Danio rerio znf1035 (Zinc finger protein 1035) [A0A8M9PMF7]

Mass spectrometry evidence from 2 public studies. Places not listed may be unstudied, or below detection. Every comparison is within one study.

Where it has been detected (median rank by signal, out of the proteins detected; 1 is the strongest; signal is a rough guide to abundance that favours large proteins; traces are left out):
- eye: rank 1200 of 2700 (1 study)
- PAC2 cells: rank 1800 of 6400 (1 study)

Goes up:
- whole eyes of adult zebrafish | bbs1 knockout vs wild type | 1.9x (n=4)